# WDR53 – WD repeat-containing protein 53, Homo sapiens

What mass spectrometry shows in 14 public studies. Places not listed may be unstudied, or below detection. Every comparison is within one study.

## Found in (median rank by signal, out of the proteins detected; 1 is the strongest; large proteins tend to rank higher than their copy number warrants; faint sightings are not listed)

• germinal vesicle oocytes: rank 2100 of 6000 (1 study)
• 2-cell embryo: rank 3200 of 6100 (1 study)
• blastocyst: rank 3500 of 5800 (1 study)
• K562 cells: rank 3900 of 6900 (1 study)
• HCT116 cells: rank 4400 of 7300 (2 studies, 3800 to 5000)
• embryoid bodies: rank 4600 of 7200 (1 study)
• induced pluripotent stem cells: rank 4900 of 7600 (2 studies, 4400 to 5400)
• 1321N1 cells: rank 6200 of 11000 (1 study)

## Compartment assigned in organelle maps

• nucleus/chromatin: U2OS cells

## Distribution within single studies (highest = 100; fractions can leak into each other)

• HCC1937 cells 100, HCC1954 cells 68, BT-549 cells 66, HCC70 cells 64, down to HCC1187 cells 48
• T47D cells 100, HCC1419 cells 47, SUM149PT cells 44, MDA-MB-157 cells 43, down to HCC38 cells 22

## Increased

• cultured human cells; covalent PIN1 inhibitor CL41 vs DMSO: 1.4x (n=2)
• cultured human cells; covalent PIN1 inhibitor CL71 vs DMSO: 1.6x (n=2)
• cultured human cells; covalent PIN1 inhibitor CL74 vs DMSO: 1.4x (n=2)
• human HEK293T cells; chronic heat stress 39 °C for 4 days vs 37 °C, Hsp90α knockout: 1.5x (n=3)
• early-stage non-small cell lung cancer tumours; squamous cell carcinoma vs adenocarcinoma: 1.3x (n=32)
• human NCI-H660 cells; compound T (48 h) vs DMSO: 1.5x (n=3)

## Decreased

• H9 human embryonic stem cells differentiating into induced neurons by NGN2 induction; day 2 vs day 0 of neuronal differentiation: 1.3x (n=2)
• H9 human embryonic stem cells differentiating into induced neurons by NGN2 induction; day 4 vs day 0 of neuronal differentiation: 1.8x (n=2)
• H9 human embryonic stem cells differentiating into induced neurons by NGN2 induction; day 6 vs day 0 of neuronal differentiation: 2x (n=2)
• H9 human embryonic stem cells differentiating into induced neurons by NGN2 induction; day 8 vs day 0 of neuronal differentiation: 2.6x (n=2); this study has 2 more such comparisons